Title: Danio rerio phgdh – D-3-phosphoglycerate dehydrogenase

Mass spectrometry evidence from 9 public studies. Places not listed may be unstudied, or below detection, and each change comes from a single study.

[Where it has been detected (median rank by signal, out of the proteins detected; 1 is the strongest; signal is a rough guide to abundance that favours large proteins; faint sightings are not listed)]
* PAC2 cells: no. 240 of 6400 (1 study)
* embryo: no. 430 of 2700 (2 studies, 320 to 550)
* sperm: no. 960 of 4700 (1 study)
* medulla oblongata: no. 350 of 580 (1 study)
* eye: no. 840 of 2700 (1 study)
* larval trunk: no. 1400 of 5700 (1 study)
* endothelial cells: no. 1200 of 2000 (1 study)

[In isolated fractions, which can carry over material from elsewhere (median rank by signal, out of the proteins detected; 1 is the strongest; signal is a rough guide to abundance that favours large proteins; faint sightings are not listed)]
* lens, cortex: no. 170 of 1600 (1 study)
* lens, nucleus: no. 270 of 1500 (1 study)

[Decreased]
* zebrafish PAC2 embryonic cell line cultured cells; day 28 (late stationary phase) vs day 4 (early exponential phase): 1.7x (n=3)

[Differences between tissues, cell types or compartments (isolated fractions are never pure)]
* lens of adult wild-type AB zebrafish; lens nucleus vs lens cortex: 1.9x lower (n=3)